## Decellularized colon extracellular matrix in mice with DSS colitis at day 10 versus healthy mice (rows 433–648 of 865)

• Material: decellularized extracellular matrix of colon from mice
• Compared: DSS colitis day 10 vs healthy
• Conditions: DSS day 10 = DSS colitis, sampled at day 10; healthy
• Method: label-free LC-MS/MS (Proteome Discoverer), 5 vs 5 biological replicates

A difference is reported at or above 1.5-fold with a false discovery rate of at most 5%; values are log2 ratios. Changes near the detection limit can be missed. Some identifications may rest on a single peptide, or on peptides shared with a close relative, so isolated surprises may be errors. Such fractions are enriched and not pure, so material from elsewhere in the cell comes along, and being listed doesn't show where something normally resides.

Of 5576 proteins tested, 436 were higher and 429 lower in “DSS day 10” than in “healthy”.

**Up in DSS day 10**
• Rgs19, Regulator of G-protein signaling 19 [Q9CX84]: +1.2, 5/5 agree, q=0.006
• Ighm, Immunoglobulin heavy constant mu [P01872]: +1.2, 5/5 agree, q=0.006
• Mcm7, DNA replication licensing factor MCM7 [Q61881]: +1.2, 5/5 agree, q=0.02
• Gsdmd, Gasdermin-D [Q9D8T2]: +1.2, 5/5 agree, q=0.03
• Haus5, HAUS augmin-like complex subunit 5 [Q9D786]: +1.1, 5/5 agree, q=0.009
• Pfdn6, Prefoldin subunit 6 [Q03958]: +1.1, 5/5 agree, q=0.04
• Ecd, Protein ecdysoneless homolog [Q9CS74]: +1.1, 5/5 agree, q=0.007
• Hnrnpf, Heterogeneous nuclear ribonucleoprotein F [Q9Z2X1]: +1.1, 5/5 agree, q=0.001
• Gvin1, Interferon-induced very large GTPase 1 [Q80SU7]: +1.1, 5/5 agree, q=0.005
• Ly6d, Lymphocyte antigen 6D [P35459]: +1.1, 5/5 agree, q=0.01
• Trip4, Activating signal cointegrator 1 [Q9QXN3]: +1.1, 5/5 agree, q=0.01
• Ncf4, Neutrophil cytosol factor 4 [P97369]: +1.1, 5/5 agree, q=0.01
• Serpinb1a, Leukocyte elastase inhibitor A [Q9D154]: +1.1, 5/5 agree, q=0.02
• Hk2, Hexokinase-2 [O08528]: +1.1, 5/5 agree, q=0.02
• Creb1, Cyclic AMP-responsive element-binding protein 1 [Q01147]: +1.1, 5/5 agree, q=0.005
• Nod1, Nucleotide-binding oligomerization domain-containing protein 1 [Q8BHB0]: +1.1, 5/5 agree, q=0.02
• Cp, Ceruloplasmin [Q61147]: +1.1, 5/5 agree, q=0.03
• Atp5me, ATP synthase F(0) complex subunit e, mitochondrial [Q06185]: +1.1, 5/5 agree, q=0.05
• Ifitm1, Interferon-induced transmembrane protein 1 [Q9D103]: +1.1, 5/5 agree, q=0.03
• Dapp1, Dual adapter for phosphotyrosine and 3-phosphotyrosine and 3-phosphoinositide [Q9QXT1]: +1.1, 5/5 agree, q=0.02
• Wdr1, WD repeat-containing protein 1 [O88342]: +1.1, 5/5 agree, q=0.02
• Sparc, SPARC [P07214]: +1.1, 5/5 agree, q=0.007
• Ctsb, Cathepsin B [P10605]: +1.1, 5/5 agree, q=0.005
• Hk3, Hexokinase-3 [Q3TRM8]: +1.1, 5/5 agree, q=0.006
• Irf8, Interferon regulatory factor 8 [P23611]: +1.1, 5/5 agree, q=0.006
• Cd48, CD48 antigen [P18181]: +1.1, 5/5 agree, q=0.04
• Heg1, Protein HEG homolog 1 [E9Q7X6]: +1.1, 5/5 agree, q=0.03
• Rpl36, Large ribosomal subunit protein eL36 [P47964]: +1.1, 5/5 agree, q=0.02
• Jak3, Tyrosine-protein kinase JAK3 [Q62137]: +1.1, 5/5 agree, q=0.005
• Tnc, Tenascin [Q80YX1]: +1.1, 5/5 agree, q=0.008
• Cyp4v2, Cytochrome P450 4V2 [Q9DBW0]: +1.1, 5/5 agree, q=0.04
• Plcb3, 1-phosphatidylinositol 4,5-bisphosphate phosphodiesterase beta-3 [P51432]: +1.1, 5/5 agree, q=0.02
• Lyn, Tyrosine-protein kinase Lyn [P25911]: +1.1, 5/5 agree, q=0.001
• Leng9, Leukocyte receptor cluster member 9 [Q8BTN6]: +1.1, 5/5 agree, q=0.02
• Rbms1, RNA-binding motif, single-stranded-interacting protein 1 [Q91W59]: +1.1, 5/5 agree, q=0.006
• Lck, Proto-oncogene tyrosine-protein kinase LCK [P06240]: +1.1, 5/5 agree, q=0.01
• Wdr7, WD repeat-containing protein 7 [Q920I9]: +1.1, 5/5 agree, q=0.02
• Mlh1, DNA mismatch repair protein Mlh1 [Q9JK91]: +1.0, 5/5 agree, q=0.003
• Sipa1l2, Signal-induced proliferation-associated 1-like protein 2 [Q80TE4]: +1.0, 5/5 agree, q=0.01
• Hspa4, Heat shock 70 kDa protein 4 [Q61316]: +1.0, 5/5 agree, q=0.03
• Irak2, Interleukin-1 receptor-associated kinase-like 2 [Q8CFA1]: +1.0, 5/5 agree, q=0.02
• Itih1, Inter-alpha-trypsin inhibitor heavy chain H1 [Q61702]: +1.0, 5/5 agree, q=0.01
• Gabpa, GA-binding protein alpha chain [Q00422]: +1.0, 5/5 agree, q=0.01
• H2ac25, Histone H2A type 3 [Q8BFU2]: +1.0, 5/5 agree, q=0.03
• Safb2, Scaffold attachment factor B2 [Q80YR5]: +1.0, 5/5 agree, q=0.03
• Tpd52l2, Tumor protein D54 [Q9CYZ2]: +1.0, 5/5 agree, q=0.04
• Tgfb1, Transforming growth factor beta-1 proprotein [P04202]: +1.0, 5/5 agree, q=0.04
• H4c1, Histone H4 [P62806]: +1.0, 5/5 agree, q=0.02
• F13b, Coagulation factor XIII B chain [Q07968]: +1.0, 5/5 agree, q=0.02
• Wdr45, WD repeat domain phosphoinositide-interacting protein 4 [Q91VM3]: +1.0, 5/5 agree, q=0.02
• Arhgdib, Rho GDP-dissociation inhibitor 2 [Q61599]: +1.0, 5/5 agree, q=0.02
• Lpxn, Leupaxin [Q99N69]: +1.0, 5/5 agree, q=0.005
• Snrpd1, Small nuclear ribonucleoprotein Sm D1 [P62315]: +1.0, 5/5 agree, q=0.04
• Cdca7l, Cell division cycle-associated 7-like protein [Q922M5]: +1.0, 5/5 agree, q=0.02
• Pex1, Peroxisomal ATPase PEX1 [Q5BL07]: +1.0, 5/5 agree, q=0.03
• Esf1, ESF1 homolog [Q3V1V3]: +1.0, 5/5 agree, q=0.03
• Nosip, Nitric oxide synthase-interacting protein [Q9D6T0]: +1.0, 5/5 agree, q=0.006
• Eed, Polycomb protein EED [Q921E6]: +1.0, 5/5 agree, q=0.01
• Nrf1, Nuclear respiratory factor 1 [Q9WU00]: +1.0, 5/5 agree, q=0.01
• Arhgap30, Rho GTPase-activating protein 30 [Q640N3]: +1.0, 5/5 agree, q=0.005
• Foxp4, Forkhead box protein P4 [Q9DBY0]: +1.0, 5/5 agree, q=0.02
• Abcd1, ATP-binding cassette sub-family D member 1 [P48410]: +1.0, 5/5 agree, q=0.003
• Myo10, Unconventional myosin-X [F8VQB6]: +1.0, 5/5 agree, q=0.005
• Cfb, Complement factor B [P04186]: +1.0, 5/5 agree, q=0.03
• Pakap, PALM2-AKAP2 fusion protein [O54931]: +1.0, 5/5 agree, q=0.04
• Tnfrsf1a, Tumor necrosis factor receptor superfamily member 1A [P25118]: +1.0, 5/5 agree, q=0.02
• Syk, Tyrosine-protein kinase SYK [P48025]: +1.0, 5/5 agree, q=0.02
• Ythdc1, YTH domain-containing protein 1 [E9Q5K9]: +1.0, 5/5 agree, q=0.003
• Rasl11a, Ras-like protein family member 11A [Q6IMB1]: +1.0, 5/5 agree, q=0.02
• Rab3il1, Guanine nucleotide exchange factor for Rab-3A [Q8VDV3]: +1.0, 5/5 agree, q=0.02
• Stat4, Signal transducer and activator of transcription 4 [P42228]: +1.0, 5/5 agree, q=0.05
• Serping1, Plasma protease C1 inhibitor [P97290]: +1.0, 5/5 agree, q=0.05
• Zbtb1, Zinc finger and BTB domain-containing protein 1 [Q91VL9]: +1.0, 5/5 agree, q=0.03
• Supt20h, Transcription factor SPT20 homolog [Q7TT00]: +1.0, 5/5 agree, q=0.03
• Elane, Neutrophil elastase [Q3UP87]: +1.0, 5/5 agree, q=0.03
• Cyria, CYFIP-related Rac1 interactor A [Q8BHZ0]: +1.0, 5/5 agree, q=0.02
• Pdgfrb, Platelet-derived growth factor receptor beta [P05622]: +0.9, 5/5 agree, q=0.02
• Ptpn1, Tyrosine-protein phosphatase non-receptor type 1 [P35821]: +0.9, 5/5 agree, q=0.03
• Nelfe, Negative elongation factor E [P19426]: +0.9, 5/5 agree, q=0.05
• Ccdc6, Coiled-coil domain-containing protein 6 [D3YZP9]: +0.9, 5/5 agree, q=0.03
• Eef2kmt, Protein-lysine N-methyltransferase EEF2KMT [Q3UZW7]: +0.9, 5/5 agree, q=0.02
• Rps27a, Ubiquitin-ribosomal protein eS31 fusion protein [P62983]: +0.9, 5/5 agree, q=0.02
• Cd93, Complement component C1q receptor [O89103]: +0.9, 5/5 agree, q=0.04
• Zc3h12d, Probable ribonuclease ZC3H12D [Q8BIY3]: +0.9, 5/5 agree, q=0.04
• Smarcc2, SWI/SNF complex subunit SMARCC2 [Q6PDG5]: +0.9, 5/5 agree, q=0.003
• Ranbp9, Ran-binding protein 9 [P69566]: +0.9, 5/5 agree, q=0.007
• Cntrl, Centriolin [A2AL36]: +0.9, 5/5 agree, q=0.009
• Dtx3l, E3 ubiquitin-protein ligase DTX3L [Q3UIR3]: +0.9, 5/5 agree, q=0.002
• P3h3, Prolyl 3-hydroxylase 3 [Q8CG70]: +0.9, 5/5 agree, q=0.04
• Med12, Mediator of RNA polymerase II transcription subunit 12 [A2AGH6]: +0.9, 5/5 agree, q=0.04
• Dnaja2, DnaJ homolog subfamily A member 2 [Q9QYJ0]: +0.9, 5/5 agree, q=0.005
• Atp6v0d1, V-type proton ATPase subunit d 1 [P51863]: +0.9, 5/5 agree, q=0.02
• Tap1, Antigen peptide transporter 1 [P21958]: +0.9, 5/5 agree, q=0.003
• Zfp36l1, mRNA decay activator protein ZFP36L1 [P23950]: +0.9, 5/5 agree, q=0.03
• Parp9, Protein mono-ADP-ribosyltransferase PARP9 [Q8CAS9]: +0.9, 5/5 agree, q=0.001
• Pabpc1, Polyadenylate-binding protein 1 [P29341]: +0.9, 5/5 agree, q=0.04
• Nubp2, Cytosolic Fe-S cluster assembly factor NUBP2 [Q9R061]: +0.9, 5/5 agree, q=0.01
• Wdfy2, WD repeat and FYVE domain-containing protein 2 [Q8BUB4]: +0.9, 5/5 agree, q=0.02
• Atp6v1b2, V-type proton ATPase subunit B, brain isoform [P62814]: +0.9, 5/5 agree, q=0.02
• Msn, Moesin [P26041]: +0.9, 5/5 agree, q=0.03
• B2m, Beta-2-microglobulin [P01887]: +0.9, 5/5 agree, q=0.03
• Rfc4, Replication factor C subunit 4 [Q99J62]: +0.9, 5/5 agree, q=0.02
• Ik, Protein Red [Q9Z1M8]: +0.9, 5/5 agree, q=0.01
• Frmd8, FERM domain-containing protein 8 [Q3UFK8]: +0.9, 5/5 agree, q=0.05
• Riok3, Serine/threonine-protein kinase RIO3 [Q9DBU3]: +0.9, 5/5 agree, q=0.02
• Mid1, E3 ubiquitin-protein ligase Midline-1 [O70583]: +0.9, 5/5 agree, q=0.02
• Rpusd1, RNA pseudouridylate synthase domain-containing protein 1 [Q8VCZ8]: +0.9, 5/5 agree, q=0.03
• Snx11, Sorting nexin-11 [Q91WL6]: +0.9, 5/5 agree, q=0.03

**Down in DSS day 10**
• Hsd17b11, Estradiol 17-beta-dehydrogenase 11 [Q9EQ06]: -1.2, 5/5 agree, q=0.03
• Aspn, Asporin [Q99MQ4]: -1.2, 5/5 agree, q=0.006
• Mmp17, Matrix metalloproteinase-17 [Q9R0S3]: -1.2, 5/5 agree, q=0.02
• Cd55, Complement decay-accelerating factor, GPI-anchored [Q61475]: -1.2, 5/5 agree, q=0.02
• Gtf2f1, General transcription factor IIF subunit 1 [Q3THK3]: -1.2, 4/4 agree, q=0.03
• Ank2, Ankyrin-2 [Q8C8R3]: -1.2, 5/5 agree, q=0.001
• Msh3, DNA mismatch repair protein Msh3 [P13705]: -1.2, 4/4 agree, q=0.02
• Ppt1, Palmitoyl-protein thioesterase 1 [O88531]: -1.2, 5/5 agree, q=0.03
• Ppm1a, Protein phosphatase 1A [P49443]: -1.2, 4/4 agree, q=0.02
• Cenpv, Centromere protein V [Q9CXS4]: -1.2, 5/5 agree, q=0.01
• Fhl1, Four and a half LIM domains protein 1 [P97447]: -1.2, 5/5 agree, q=0.002
• Spcs2, Signal peptidase complex subunit 2 [Q9CYN2]: -1.2, 5/5 agree, q=0.02
• Nup50, Nuclear pore complex protein Nup50 [Q9JIH2]: -1.2, 5/5 agree, q=0.01
• Sult1d1, Sulfotransferase 1 family member D1 [Q3UZZ6]: -1.2, 5/5 agree, q=0.02
• Sap30l, Histone deacetylase complex subunit SAP30L [Q5SQF8]: -1.2, 4/5 agree, q=0.04
• Vps37a, Vacuolar protein sorting-associated protein 37A [Q8CHS8]: -1.2, 5/5 agree, q=0.02
• Lama2, Laminin subunit alpha-2 [Q60675]: -1.2, 5/5 agree, q=0.005
• Pdlim3, PDZ and LIM domain protein 3 [O70209]: -1.2, 5/5 agree, q=0.005
• Tmem214, Transmembrane protein 214 [Q8BM55]: -1.2, 5/5 agree, q=0.01
• Plbd1, Phospholipase B-like 1 [Q8VCI0]: -1.2, 5/5 agree, q=0.04
• Ablim2, Actin-binding LIM protein 2 [Q8BL65]: -1.2, 5/5 agree, q=0.02
• Gstt1, Glutathione S-transferase theta-1 [Q64471]: -1.2, 5/5 agree, q=0.007
• Speg, Striated muscle-specific serine/threonine-protein kinase [Q62407]: -1.2, 5/5 agree, q=0.03
• Kras, GTPase KRas [P32883]: -1.2, 5/5 agree, q=0.04
• Emid1, EMI domain-containing protein 1 [Q91VF5]: -1.1, 5/5 agree, q=0.02
• Sphk2, Sphingosine kinase 2 [Q9JIA7]: -1.1, 5/5 agree, q=0.005
• Krt8, Keratin, type II cytoskeletal 8 [P11679]: -1.1, 5/5 agree, q=0.04
• Polr1h, DNA-directed RNA polymerase I subunit RPA12 [Q791N7]: -1.1, 5/5 agree, q=0.03
• Tes, Testin [P47226]: -1.1, 5/5 agree, q=0.002
• Bgn, Biglycan [P28653]: -1.1, 5/5 agree, q=0.005
• Gne, Bifunctional UDP-N-acetylglucosamine 2-epimerase/N-acetylmannosamine kinase [Q91WG8]: -1.1, 5/5 agree, q=0.04
• Vkorc1, Vitamin K epoxide reductase complex subunit 1 [Q9CRC0]: -1.1, 5/5 agree, q=0.007
• Crip3, Cysteine-rich protein 3 [Q6Q6R3]: -1.1, 5/5 agree, q=0.02
• Sec22a, Vesicle-trafficking protein SEC22a [Q8BH47]: -1.1, 4/4 agree, q=0.04
• Ezh1, Histone-lysine N-methyltransferase EZH1 [P70351]: -1.1, 5/5 agree, q=0.04
• Rbpms2, RNA-binding protein with multiple splicing 2 [Q8VC52]: -1.1, 5/5 agree, q=0.02
• Ipo8, Importin-8 [Q7TMY7]: -1.1, 5/5 agree, q=0.05
• Podxl, Podocalyxin [Q9R0M4]: -1.1, 5/5 agree, q=0.02
• Synm, Synemin [Q70IV5]: -1.1, 5/5 agree, q=0.02
• Cyb5r1, NADH-cytochrome b5 reductase 1 [Q9DB73]: -1.1, 5/5 agree, q=0.005
• Epcam, Epithelial cell adhesion molecule [Q99JW5]: -1.1, 5/5 agree, q=0.04
• Actn3, Alpha-actinin-3 [O88990]: -1.1, 5/5 agree, q=0.02
• Ipo5, Importin-5 [Q8BKC5]: -1.1, 5/5 agree, q=0.02
• Yars2, Tyrosine--tRNA ligase, mitochondrial [Q8BYL4]: -1.1, 5/5 agree, q=0.006
• Dstn, Destrin [Q9R0P5]: -1.1, 5/5 agree, q=0.004
• Pam, Peptidyl-glycine alpha-amidating monooxygenase [P97467]: -1.1, 5/5 agree, q=0.008
• Hspa12b, Heat shock 70 kDa protein 12B [Q9CZJ2]: -1.1, 5/5 agree, q=0.005
• Col6a4, Collagen alpha-4(VI) chain [A2AX52]: -1.1, 5/5 agree, q=0.007
• Map2k6, Dual specificity mitogen-activated protein kinase kinase 6 [P70236]: -1.1, 5/5 agree, q=0.02
• Zfr, Zinc finger RNA-binding protein [O88532]: -1.1, 5/5 agree, q=0.04
• Atp2b4, Plasma membrane calcium-transporting ATPase 4 [Q6Q477]: -1.1, 5/5 agree, q=0.003
• Bag3, BAG family molecular chaperone regulator 3 [Q9JLV1]: -1.1, 5/5 agree, q=0.02
• Atp5pb, ATP synthase peripheral stalk subunit b, mitochondrial [Q9CQQ7]: -1.1, 5/5 agree, q=0.003
• Sdf4, 45 kDa calcium-binding protein [Q61112]: -1.1, 5/5 agree, q=0.01
• Tns2, Tensin-2 [Q8CGB6]: -1.1, 5/5 agree, q=0.002
• Nfix, Nuclear factor 1 X-type [P70257]: -1.1, 5/5 agree, q=0.008
• Hspa2, Heat shock-related 70 kDa protein 2 [P17156]: -1.0, 5/5 agree, q=0.01
• Otulinl, Inactive ubiquitin thioesterase OTULINL [Q3TVP5]: -1.0, 5/5 agree, q=0.02
• Lims2, LIM and senescent cell antigen-like-containing domain protein 2 [Q91XD2]: -1.0, 5/5 agree, q=0.02
• Fbln5, Fibulin-5 [Q9WVH9]: -1.0, 5/5 agree, q=0.01
• Mrgprf, Mas-related G-protein coupled receptor member F [Q8VCJ6]: -1.0, 5/5 agree, q=0.04
• Lancl1, Glutathione S-transferase LANCL1 [O89112]: -1.0, 5/5 agree, q=0.01
• Letm1, Mitochondrial proton/calcium exchanger protein [Q9Z2I0]: -1.0, 5/5 agree, q=0.04
• Sec11a, Signal peptidase complex catalytic subunit SEC11A [Q9R0P6]: -1.0, 5/5 agree, q=0.05
• Cwc22, Pre-mRNA-splicing factor CWC22 homolog [Q8C5N3]: -1.0, 5/5 agree, q=0.01
• Ckmt1, Creatine kinase U-type, mitochondrial [P30275]: -1.0, 4/5 agree, q=0.04
• Ldb3, LIM domain-binding protein 3 [Q9JKS4]: -1.0, 5/5 agree, q=0.02
• Phc3, Polyhomeotic-like protein 3 [Q8CHP6]: -1.0, 5/5 agree, q=0.03
• Ppp1r12c, Protein phosphatase 1 regulatory subunit 12C [Q3UMT1]: -1.0, 5/5 agree, q=0.008
• Slc12a2, Solute carrier family 12 member 2 [P55012]: -1.0, 5/5 agree, q=0.03
• Sst, Somatostatin [P60041]: -1.0, 5/5 agree, q=0.02
• Grn, Progranulin [P28798]: -1.0, 5/5 agree, q=0.02
• Surf4, Surfeit locus protein 4 [Q64310]: -1.0, 5/5 agree, q=0.04
• Rps19, Small ribosomal subunit protein eS19 [Q9CZX8]: -1.0, 5/5 agree, q=0.04
• Gmds, GDP-mannose 4,6 dehydratase [Q8K0C9]: -1.0, 5/5 agree, q=0.03
• Col6a2, Collagen alpha-2(VI) chain [Q02788]: -1.0, 5/5 agree, q=0.007
• Lmod1, Leiomodin-1 [Q8BVA4]: -1.0, 5/5 agree, q=0.04
• Col6a1, Collagen alpha-1(VI) chain [Q04857]: -1.0, 5/5 agree, q=0.005
• S100a10, Protein S100-A10 [P08207]: -1.0, 5/5 agree, q=0.05
• Rbm28, RNA-binding protein 28 [Q8CGC6]: -1.0, 5/5 agree, q=0.005
• Fmnl3, Formin-like protein 3 [Q6ZPF4]: -1.0, 5/5 agree, q=0.02
• Irag1, Inositol 1,4,5-triphosphate receptor associated 1 [Q9WUX5]: -1.0, 5/5 agree, q=0.02
• Pdlim7, PDZ and LIM domain protein 7 [Q3TJD7]: -1.0, 5/5 agree, q=0.01
• Reep3, Receptor expression-enhancing protein 3 [Q99KK1]: -1.0, 5/5 agree, q=0.04
• Tecr, Very-long-chain enoyl-CoA reductase [Q9CY27]: -1.0, 5/5 agree, q=0.01
• Dmac2l, ATP synthase subunit s, mitochondrial [Q9CRA7]: -1.0, 5/5 agree, q=0.03
• Vwf, von Willebrand factor [Q8CIZ8]: -1.0, 5/5 agree, q=0.01
• Abca9, ATP-binding cassette sub-family A member 9 [Q8K449]: -1.0, 5/5 agree, q=0.04
• Palld, Palladin [Q9ET54]: -1.0, 5/5 agree, q=0.005
• Col8a1, Collagen alpha-1(VIII) chain [Q00780]: -1.0, 5/5 agree, q=0.03
• Atl3, Atlastin-3 [Q91YH5]: -1.0, 5/5 agree, q=0.007
• Lpcat1, Lysophosphatidylcholine acyltransferase 1 [Q3TFD2]: -1.0, 5/5 agree, q=0.04
• Ndufa10, NADH dehydrogenase [ubiquinone] 1 alpha subcomplex subunit 10, mitochondrial [Q99LC3]: -1.0, 5/5 agree, q=0.01
• Ppp1cb, Serine/threonine-protein phosphatase PP1-beta catalytic subunit [P62141]: -1.0, 5/5 agree, q=0.001
• Fgfbp1, Fibroblast growth factor-binding protein 1 [O70514]: -1.0, 5/5 agree, q=0.04
• Anxa4, Annexin A4 [P97429]: -1.0, 5/5 agree, q=0.02
• Rab5b, Ras-related protein Rab-5B [P61021]: -1.0, 5/5 agree, q=0.01
• Slc25a3, Solute carrier family 25 member 3 [Q8VEM8]: -1.0, 5/5 agree, q=0.03
• Nek1, Serine/threonine-protein kinase Nek1 [P51954]: -1.0, 5/5 agree, q=0.04
• Phf1, PHD finger protein 1 [Q9Z1B8]: -1.0, 4/4 agree, q=0.04
• Rai2, Retinoic acid-induced protein 2 [Q9QVY8]: -1.0, 5/5 agree, q=0.01
• Aebp1, Adipocyte enhancer-binding protein 1 [Q640N1]: -1.0, 5/5 agree, q=0.03
• Ilk, Scaffold protein ILK [O55222]: -1.0, 5/5 agree, q=0.001
• Endod1, Endonuclease domain-containing 1 protein [Q8C522]: -1.0, 5/5 agree, q=0.02
• Cav2, Caveolin-2 [Q9WVC3]: -1.0, 5/5 agree, q=0.04
• Gpd1l, Glycerol-3-phosphate dehydrogenase 1-like protein [Q3ULJ0]: -0.9, 5/5 agree, q=0.03
• Uso1, General vesicular transport factor p115 [Q9Z1Z0]: -0.9, 5/5 agree, q=0.003
• Ahdc1, Transcription factor Gibbin [Q6PAL7]: -0.9, 5/5 agree, q=0.007